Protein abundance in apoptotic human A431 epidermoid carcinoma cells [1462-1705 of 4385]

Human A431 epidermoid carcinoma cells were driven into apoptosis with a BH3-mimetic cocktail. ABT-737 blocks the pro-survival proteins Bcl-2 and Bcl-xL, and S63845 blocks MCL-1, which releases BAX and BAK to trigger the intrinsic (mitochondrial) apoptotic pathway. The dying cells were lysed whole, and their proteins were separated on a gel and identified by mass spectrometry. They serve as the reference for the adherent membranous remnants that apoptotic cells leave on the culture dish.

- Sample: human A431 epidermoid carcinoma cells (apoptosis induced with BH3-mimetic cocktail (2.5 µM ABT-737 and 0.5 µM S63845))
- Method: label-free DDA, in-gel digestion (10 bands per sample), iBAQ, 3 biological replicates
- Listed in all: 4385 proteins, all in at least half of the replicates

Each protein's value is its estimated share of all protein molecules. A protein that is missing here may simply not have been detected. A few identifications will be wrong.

1462. THYN1 – Thymocyte nuclear protein 1 [Q9P016] [54 ppm]
1463. MRPL18 – Large ribosomal subunit protein uL18m [Q9H0U6] [54 ppm]
1464. M6PR – Cation-dependent mannose-6-phosphate receptor [P20645] [54 ppm]
1465. TMPO – Lamina-associated polypeptide 2, isoform alpha [P42166] [54 ppm]
1466. PRKAR2A – cAMP-dependent protein kinase type II-alpha regulatory subunit [P13861] [54 ppm]
1467. UGGT1 – UDP-glucose:glycoprotein glucosyltransferase 1 [Q9NYU2] [54 ppm]
1468. PSPC1 – Paraspeckle component 1 [Q8WXF1] [54 ppm]
1469. SRC – Proto-oncogene tyrosine-protein kinase Src [P12931] [54 ppm]
1470. RCN2 – Reticulocalbin-2 [Q14257] [54 ppm]
1471. TPR – Nucleoprotein TPR [P12270] [54 ppm]
1472. RHOA – Transforming protein RhoA [P61586] [54 ppm]
1473. UBE2V2 – Ubiquitin-conjugating enzyme E2 variant 2 [Q15819] [54 ppm]
1474. SPCS2 – Signal peptidase complex subunit 2 [Q15005] [54 ppm]
1475. CIAO2B – Cytosolic iron-sulfur assembly component 2B [Q9Y3D0] [54 ppm]
1476. APOBEC3B – DNA dC->dU-editing enzyme APOBEC-3B [Q9UH17] [53 ppm]
1477. HP1BP3 – Heterochromatin protein 1-binding protein 3 [Q5SSJ5] [53 ppm]
1478. KTN1 – Kinectin [Q86UP2] [53 ppm]
1479. DIS3 – Exosome complex exonuclease RRP44 [Q9Y2L1] [53 ppm]
1480. NXF1 – Nuclear RNA export factor 1 [Q9UBU9] [53 ppm]
1481. GPS1 – COP9 signalosome complex subunit 1 [Q13098] [53 ppm]
1482. TRAPPC3 – Trafficking protein particle complex subunit 3 [O43617] [53 ppm]
1483. XRN2 – 5'-3' exoribonuclease 2 [Q9H0D6] [53 ppm]
1484. LIMA1 – LIM domain and actin-binding protein 1 [Q9UHB6] [53 ppm]
1485. POFUT1 – GDP-fucose protein O-fucosyltransferase 1 [Q9H488] [53 ppm]
1486. MCM4 – DNA replication licensing factor MCM4 [P33991] [53 ppm]
1487. PAK2 – Serine/threonine-protein kinase PAK 2 [Q13177] [53 ppm]
1488. LAMC2 – Laminin subunit gamma-2 [Q13753] [53 ppm]
1489. NPC2 – NPC intracellular cholesterol transporter 2 [P61916] [53 ppm]
1490. YTHDF2 – YTH domain-containing family protein 2 [Q9Y5A9] [53 ppm]
1491. IDH3B – Isocitrate dehydrogenase [NAD] subunit beta, mitochondrial [O43837] [52 ppm]
1492. SCFD1 – Sec1 family domain-containing protein 1 [Q8WVM8] [52 ppm]
1493. MANF – Mesencephalic astrocyte-derived neurotrophic factor [P55145] [52 ppm]
1494. LAD1 – Ladinin-1 [O00515] [52 ppm]
1495. CSTF2 – Cleavage stimulation factor subunit 2 [P33240] [52 ppm]
1496. OSTF1 – Osteoclast-stimulating factor 1 [Q92882] [52 ppm]
1497. HSD17B8 – (3R)-3-hydroxyacyl-CoA dehydrogenase [Q92506] [52 ppm]
1498. KYAT3 – Kynurenine--oxoglutarate transaminase 3 [Q6YP21] [52 ppm]
1499. ILK – Scaffold protein ILK [Q13418] [52 ppm]
1500. MAGT1 – Dolichyl-diphosphooligosaccharide--protein glycosyltransferase subunit MAGT1 [Q9H0U3] [52 ppm]
1501. H2AC21 – Histone H2A type 2-B [Q8IUE6] [52 ppm]
1502. PLOD3 – Multifunctional procollagen lysine hydroxylase and glycosyltransferase LH3 [O60568] [52 ppm]
1503. MRPL43 – Large ribosomal subunit protein mL43 [Q8N983] [52 ppm]
1504. SH3GL1 – Endophilin-A2 [Q99961] [52 ppm]
1505. RO60 – RNA-binding protein RO60 [P10155] [52 ppm]
1506. IGF2BP2 – Insulin-like growth factor 2 mRNA-binding protein 2 [Q9Y6M1] [52 ppm]
1507. NIT1 – Deaminated glutathione amidase [Q86X76] [52 ppm]
1508. MRPL39 – Large ribosomal subunit protein mL39 [Q9NYK5] [51 ppm]
1509. TARDBP – TAR DNA-binding protein 43 [Q13148] [51 ppm]
1510. ZYX – Zyxin [Q15942] [51 ppm]
1511. IAH1 – Isoamyl acetate-hydrolyzing esterase 1 homolog [Q2TAA2] [51 ppm]
1512. ADA – Adenosine deaminase [P00813] [51 ppm]
1513. COPS6 – COP9 signalosome complex subunit 6 [Q7L5N1] [51 ppm]
1514. GDA – Guanine deaminase [Q9Y2T3] [51 ppm]
1515. NDUFS5 – NADH dehydrogenase [ubiquinone] iron-sulfur protein 5 [O43920] [51 ppm]
1516. RNPS1 – RNA-binding protein with serine-rich domain 1 [Q15287] [51 ppm]
1517. SCAMP4 – Secretory carrier-associated membrane protein 4 [Q969E2] [51 ppm]
1518. CDH3 – Cadherin-3 [P22223] [51 ppm]
1519. CALM3/CALM2/CALM1 – Calmodulin-3 [P0DP25] [51 ppm]
1520. MRPL13 – Large ribosomal subunit protein uL13m [Q9BYD1] [51 ppm]
1521. TP53RK – EKC/KEOPS complex subunit TP53RK [Q96S44] [51 ppm]
1522. CYB5R2 – NADH-cytochrome b5 reductase 2 [Q6BCY4] [50 ppm]
1523. CUL2 – Cullin-2 [Q13617] [50 ppm]
1524. TIMM8A – Mitochondrial import inner membrane translocase subunit Tim8 A [O60220] [50 ppm]
1525. CAT – Catalase [P04040] [50 ppm]
1526. NPLOC4 – Nuclear protein localization protein 4 homolog [Q8TAT6] [50 ppm]
1527. TNPO3 – Transportin-3 [Q9Y5L0] [50 ppm]
1528. SGTA – Small glutamine-rich tetratricopeptide repeat-containing protein alpha [O43765] [50 ppm]
1529. TIPRL – TIP41-like protein [O75663] [50 ppm]
1530. GALNT3 – Polypeptide N-acetylgalactosaminyltransferase 3 [Q14435] [50 ppm]
1531. AGTRAP – Type-1 angiotensin II receptor-associated protein [Q6RW13] [50 ppm]
1532. DNAJC11 – DnaJ homolog subfamily C member 11 [Q9NVH1] [50 ppm]
1533. NT5C2 – Cytosolic purine 5'-nucleotidase [P49902] [50 ppm]
1534. ATOX1 – Copper transport protein ATOX1 [O00244] [49 ppm]
1535. LSM7 – U6 snRNA-associated Sm-like protein LSm7 [Q9UK45] [49 ppm]
1536. SKIC8 – Superkiller complex protein 8 [Q9GZS3] [49 ppm]
1537. OCIAD2 – OCIA domain-containing protein 2 [Q56VL3] [49 ppm]
1538. UQCC2 – Ubiquinol-cytochrome c reductase complex assembly factor 2 [Q9BRT2] [49 ppm]
1539. ERGIC3 – Endoplasmic reticulum-Golgi intermediate compartment protein 3 [Q9Y282] [49 ppm]
1540. DERA – Deoxyribose-phosphate aldolase [Q9Y315] [49 ppm]
1541. COPS5 – COP9 signalosome complex subunit 5 [Q92905] [49 ppm]
1542. RBM39 – RNA-binding protein 39 [Q14498] [49 ppm]
1543. PIGK – GPI-anchor transamidase [Q92643] [49 ppm]
1544. RHEB – GTP-binding protein Rheb [Q15382] [49 ppm]
1545. AHCYL1/AHCYL2 – S-adenosylhomocysteine hydrolase-like protein 1 [O43865] [49 ppm]
1546. CHMP5 – Charged multivesicular body protein 5 [Q9NZZ3] [49 ppm]
1547. MRPS34 – Small ribosomal subunit protein mS34 [P82930] [49 ppm]
1548. PCYOX1 – Prenylcysteine oxidase 1 [Q9UHG3] [49 ppm]
1549. TKFC – Triokinase/FMN cyclase [Q3LXA3] [48 ppm]
1550. NLRP2 – NACHT, LRR and PYD domains-containing protein 2 [Q9NX02] [48 ppm]
1551. DDX42 – ATP-dependent RNA helicase DDX42 [Q86XP3] [48 ppm]
1552. PEDS1 – Plasmanylethanolamine desaturase 1 [A5PLL7] [48 ppm]
1553. ATAD1 – Outer mitochondrial transmembrane helix translocase [Q8NBU5] [48 ppm]
1554. MRPL53 – Large ribosomal subunit protein mL53 [Q96EL3] [48 ppm]
1555. TBCD – Tubulin-specific chaperone D [Q9BTW9] [48 ppm]
1556. GCN1 – Stalled ribosome sensor GCN1 [Q92616] [48 ppm]
1557. GLS – Glutaminase kidney isoform, mitochondrial [O94925] [48 ppm]
1558. AP1B1 – AP-1 complex subunit beta-1 [Q10567] [48 ppm]
1559. PGM3 – Phosphoacetylglucosamine mutase [O95394] [48 ppm]
1560. MRPL17 – Large ribosomal subunit protein bL17m [Q9NRX2] [48 ppm]
1561. MPDU1 – Mannose-P-dolichol utilization defect 1 protein [O75352] [48 ppm]
1562. SMIM12 – Small integral membrane protein 12 [Q96EX1] [48 ppm]
1563. MECR – Enoyl-[acyl-carrier-protein] reductase, mitochondrial [Q9BV79] [48 ppm]
1564. MRPL46 – Large ribosomal subunit protein mL46 [Q9H2W6] [47 ppm]
1565. MTA2 – Metastasis-associated protein MTA2 [O94776] [47 ppm]
1566. MBOAT7 – Membrane-bound acylglycerophosphatidylinositol O-acyltransferase MBOAT7 [Q96N66] [47 ppm]
1567. MRPL50 – Large ribosomal subunit protein mL50 [Q8N5N7] [47 ppm]
1568. USP7 – Ubiquitin carboxyl-terminal hydrolase 7 [Q93009] [47 ppm]
1569. SNX6 – Sorting nexin-6 [Q9UNH7] [47 ppm]
1570. WDR5 – WD repeat-containing protein 5 [P61964] [47 ppm]
1571. EMC6 – ER membrane protein complex subunit 6 [Q9BV81] [47 ppm]
1572. SLC35B2 – Adenosine 3'-phospho 5'-phosphosulfate transporter 1 [Q8TB61] [47 ppm]
1573. NOP58 – Nucleolar protein 58 [Q9Y2X3] [47 ppm]
1574. BCL2L1 – Bcl-2-like protein 1 [Q07817] [47 ppm]
1575. IGBP1 – Immunoglobulin-binding protein 1 [P78318] [47 ppm]
1576. PPME1 – Protein phosphatase methylesterase 1 [Q9Y570] [47 ppm]
1577. DDB2 – DNA damage-binding protein 2 [Q92466] [47 ppm]
1578. FAHD1 – Oxaloacetate tautomerase FAHD1, mitochondrial [Q6P587] [47 ppm]
1579. TCERG1 – Transcription elongation regulator 1 [O14776] [47 ppm]
1580. MAP4 – Microtubule-associated protein 4 [P27816] [47 ppm]
1581. LCN2 – Neutrophil gelatinase-associated lipocalin [P80188] [47 ppm]
1582. CPSF6 – Cleavage and polyadenylation specificity factor subunit 6 [Q16630] [47 ppm]
1583. RSF1 – Remodeling and spacing factor 1 [Q96T23] [46 ppm]
1584. RPE – Ribulose-phosphate 3-epimerase [Q96AT9] [46 ppm]
1585. LYRM7 – Complex III assembly factor LYRM7 [Q5U5X0] [46 ppm]
1586. RRM1 – Ribonucleoside-diphosphate reductase large subunit [P23921] [46 ppm]
1587. LYRM4 – LYR motif-containing protein 4 [Q9HD34] [46 ppm]
1588. TMEM167A – Protein kish-A [Q8TBQ9] [46 ppm, found in 2 of 3]
1589. NME3 – Nucleoside diphosphate kinase 3 [Q13232] [46 ppm]
1590. EIF5B – Eukaryotic translation initiation factor 5B [O60841] [46 ppm]
1591. TMED5 – Transmembrane emp24 domain-containing protein 5 [Q9Y3A6] [46 ppm]
1592. PPP6C – Serine/threonine-protein phosphatase 6 catalytic subunit [O00743] [46 ppm]
1593. RBBP7 – Histone-binding protein RBBP7 [Q16576] [46 ppm]
1594. PICALM – Phosphatidylinositol-binding clathrin assembly protein [Q13492] [46 ppm]
1595. POLR2H – DNA-directed RNA polymerases I, II, and III subunit RPABC3 [P52434] [45 ppm]
1596. PSMD10 – 26S proteasome non-ATPase regulatory subunit 10 [O75832] [45 ppm]
1597. GALNT7 – N-acetylgalactosaminyltransferase 7 [Q86SF2] [45 ppm]
1598. DHRS4/DHRS4L2 – Dehydrogenase/reductase SDR family member 4 [Q9BTZ2] [45 ppm]
1599. RABGGTB – Geranylgeranyl transferase type-2 subunit beta [P53611] [45 ppm]
1600. NHP2 – H/ACA ribonucleoprotein complex subunit 2 [Q9NX24] [45 ppm]
1601. CDC5L – Cell division cycle 5-like protein [Q99459] [45 ppm]
1602. IMPA1 – Inositol monophosphatase 1 [P29218] [45 ppm]
1603. NDUFS7 – NADH dehydrogenase [ubiquinone] iron-sulfur protein 7, mitochondrial [O75251] [45 ppm]
1604. PRPF8 – Pre-mRNA-processing-splicing factor 8 [Q6P2Q9] [45 ppm]
1605. CNBP – CCHC-type zinc finger nucleic acid binding protein [P62633] [45 ppm]
1606. MCM3 – DNA replication licensing factor MCM3 [P25205] [45 ppm]
1607. MRPS16 – Small ribosomal subunit protein bS16m [Q9Y3D3] [45 ppm]
1608. SDF4 – 45 kDa calcium-binding protein [Q9BRK5] [45 ppm]
1609. NUCKS1 – Nuclear ubiquitous casein and cyclin-dependent kinase substrate 1 [Q9H1E3] [45 ppm]
1610. GMDS – GDP-mannose 4,6 dehydratase [O60547] [45 ppm]
1611. CKS1B – Cyclin-dependent kinases regulatory subunit 1 [P61024] [45 ppm]
1612. SRSF9 – Serine/arginine-rich splicing factor 9 [Q13242] [45 ppm]
1613. ATP6V0D1 – V-type proton ATPase subunit d 1 [P61421] [45 ppm]
1614. RIC8A – Chaperone Ric-8A [Q9NPQ8] [45 ppm]
1615. MAPK3 – Mitogen-activated protein kinase 3 [P27361] [44 ppm]
1616. PLCB3 – 1-phosphatidylinositol 4,5-bisphosphate phosphodiesterase beta-3 [Q01970] [44 ppm]
1617. TXLNA – Alpha-taxilin [P40222] [44 ppm]
1618. EIF2B3 – Translation initiation factor eIF2B subunit gamma [Q9NR50] [44 ppm]
1619. STX4 – Syntaxin-4 [Q12846] [44 ppm]
1620. MRPS33 – Small ribosomal subunit protein mS33 [Q9Y291] [44 ppm]
1621. PTGES2 – Prostaglandin E synthase 2 [Q9H7Z7] [44 ppm]
1622. CUL1 – Cullin-1 [Q13616] [44 ppm]
1623. OPLAH – 5-oxoprolinase [O14841] [44 ppm]
1624. CUTA – Protein CutA [O60888] [44 ppm]
1625. SGPL1 – Sphingosine-1-phosphate lyase 1 [O95470] [44 ppm]
1626. UBLCP1 – Ubiquitin-like domain-containing CTD phosphatase 1 [Q8WVY7] [44 ppm]
1627. TMEM33 – Transmembrane protein 33 [P57088] [44 ppm]
1628. WDR82 – WD repeat-containing protein 82 [Q6UXN9] [44 ppm]
1629. RBM3 – RNA-binding protein 3 [P98179] [44 ppm]
1630. NDUFB11 – NADH dehydrogenase [ubiquinone] 1 beta subcomplex subunit 11, mitochondrial [Q9NX14] [44 ppm]
1631. CIAO1 – Probable cytosolic iron-sulfur protein assembly protein CIAO1 [O76071] [44 ppm]
1632. MOV10 – Helicase MOV-10 [Q9HCE1] [43 ppm]
1633. NOSIP – Nitric oxide synthase-interacting protein [Q9Y314] [43 ppm]
1634. FNTA – Protein farnesyltransferase/geranylgeranyltransferase type-1 subunit alpha [P49354] [43 ppm]
1635. DCXR – L-xylulose reductase [Q7Z4W1] [43 ppm]
1636. THOC3 – THO complex subunit 3 [Q96J01] [43 ppm]
1637. DNM2 – Dynamin-2 [P50570] [43 ppm]
1638. CARM1 – Histone-arginine methyltransferase CARM1 [Q86X55] [43 ppm]
1639. DAP3 – Small ribosomal subunit protein mS29 [P51398] [43 ppm]
1640. TRIM29 – Tripartite motif-containing protein 29 [Q14134] [43 ppm]
1641. PDIA5 – Protein disulfide-isomerase A5 [Q14554] [43 ppm]
1642. ATP6V1G1 – V-type proton ATPase subunit G 1 [O75348] [43 ppm]
1643. GM2A – Ganglioside GM2 activator [P17900] [43 ppm]
1644. RRAS2 – Ras-related protein R-Ras2 [P62070] [43 ppm]
1645. PPL – Periplakin [O60437] [42 ppm]
1646. THOP1 – Thimet oligopeptidase [P52888] [42 ppm]
1647. PVR – Poliovirus receptor [P15151] [42 ppm]
1648. ARL8A – ADP-ribosylation factor-like protein 8A [Q96BM9] [42 ppm]
1649. SCARB2 – Lysosome membrane protein 2 [Q14108] [42 ppm]
1650. NOMO2/NOMO3 – BOS complex subunit NOMO2 [Q5JPE7] [42 ppm]
1651. PDLIM4 – PDZ and LIM domain protein 4 [P50479] [42 ppm]
1652. HSPBP1 – Hsp70-binding protein 1 [Q9NZL4] [42 ppm]
1653. ATP6V0C – V-type proton ATPase 16 kDa proteolipid subunit c [P27449] [42 ppm]
1654. EIF2AK2 – Interferon-induced, double-stranded RNA-activated protein kinase [P19525] [42 ppm]
1655. VMP1 – Vacuole membrane protein 1 [Q96GC9] [42 ppm]
1656. MRPS2 – Small ribosomal subunit protein uS2m [Q9Y399] [42 ppm]
1657. HYPK – Huntingtin-interacting protein K [Q9NX55] [42 ppm]
1658. GTF2I – General transcription factor II-I [P78347] [42 ppm]
1659. DCTN3 – Dynactin subunit 3 [O75935] [42 ppm]
1660. SPTLC1 – Serine palmitoyltransferase 1 [O15269] [42 ppm]
1661. EPPK1 – Epiplakin [P58107] [41 ppm]
1662. CAV2 – Caveolin-2 [P51636] [41 ppm]
1663. NAGK – N-acetyl-D-glucosamine kinase [Q9UJ70] [41 ppm]
1664. MYO1E – Unconventional myosin-Ie [Q12965] [41 ppm]
1665. TIMMDC1 – Complex I assembly factor TIMMDC1, mitochondrial [Q9NPL8] [41 ppm]
1666. CROCC – Rootletin [Q5TZA2] [41 ppm]
1667. G3BP2 – Ras GTPase-activating protein-binding protein 2 [Q9UN86] [41 ppm]
1668. GYG1 – Glycogenin-1 [P46976] [41 ppm]
1669. PTK7 – Inactive tyrosine-protein kinase 7 [Q13308] [41 ppm]
1670. COPS7B – COP9 signalosome complex subunit 7b [Q9H9Q2] [41 ppm]
1671. RAB5A – Ras-related protein Rab-5A [P20339] [41 ppm]
1672. PPP2R2A – Serine/threonine-protein phosphatase 2A 55 kDa regulatory subunit B alpha isoform [P63151] [41 ppm]
1673. GPT2 – Alanine aminotransferase 2 [Q8TD30] [41 ppm]
1674. SNX2 – Sorting nexin-2 [O60749] [41 ppm]
1675. BRIX1 – Ribosome biogenesis protein BRX1 homolog [Q8TDN6] [41 ppm]
1676. PUDP – Pseudouridine-5'-phosphatase [Q08623] [41 ppm]
1677. EEF1E1 – Eukaryotic translation elongation factor 1 epsilon-1 [O43324] [41 ppm]
1678. MMUT – Methylmalonyl-CoA mutase, mitochondrial [P22033] [41 ppm]
1679. MCM6 – DNA replication licensing factor MCM6 [Q14566] [40 ppm]
1680. CASK – Peripheral plasma membrane protein CASK [O14936] [40 ppm]
1681. ACTR1B – Beta-centractin [P42025] [40 ppm]
1682. PDLIM7 – PDZ and LIM domain protein 7 [Q9NR12] [40 ppm]
1683. INPP1 – Inositol polyphosphate 1-phosphatase [P49441] [40 ppm]
1684. POLR1D – DNA-directed RNA polymerases I and III subunit RPAC2 [P0DPB6] [40 ppm]
1685. NOP56 – Nucleolar protein 56 [O00567] [40 ppm]
1686. XPO5 – Exportin-5 [Q9HAV4] [40 ppm]
1687. PAPSS1 – Bifunctional 3'-phosphoadenosine 5'-phosphosulfate synthase 1 [O43252] [40 ppm]
1688. SLC38A5 – Sodium-coupled neutral amino acid transporter 5 [Q8WUX1] [40 ppm]
1689. KRT77 – Keratin, type II cytoskeletal 1b [Q7Z794] [40 ppm]
1690. DUSP3 – Dual specificity protein phosphatase 3 [P51452] [40 ppm]
1691. SLC25A10 – Mitochondrial dicarboxylate carrier [Q9UBX3] [40 ppm]
1692. MRPL48 – Large ribosomal subunit protein mL48 [Q96GC5] [40 ppm]
1693. STAU1 – Double-stranded RNA-binding protein Staufen homolog 1 [O95793] [40 ppm]
1694. XPO7 – Exportin-7 [Q9UIA9] [40 ppm]
1695. TOP1 – DNA topoisomerase 1 [P11387] [40 ppm]
1696. KPNA4 – Importin subunit alpha-3 [O00629] [39 ppm]
1697. RPL26L1 – Ribosomal protein uL24-like [Q9UNX3] [39 ppm]
1698. LSM12 – Protein LSM12 [Q3MHD2] [39 ppm]
1699. BCAT2 – Branched-chain-amino-acid aminotransferase, mitochondrial [O15382] [39 ppm]
1700. NQO2 – Ribosyldihydronicotinamide dehydrogenase [quinone] [P16083] [39 ppm]
1701. TUBG1/TUBG2 – Tubulin gamma-1 chain [P23258] [39 ppm]
1702. UBE2H – Ubiquitin-conjugating enzyme E2 H [P62256] [39 ppm]
1703. CDA – Cytidine deaminase [P32320] [39 ppm]
1704. SELENOI – Ethanolaminephosphotransferase 1 [Q9C0D9] [39 ppm]
1705. MRPL23 – Large ribosomal subunit protein uL23m [Q16540] [39 ppm]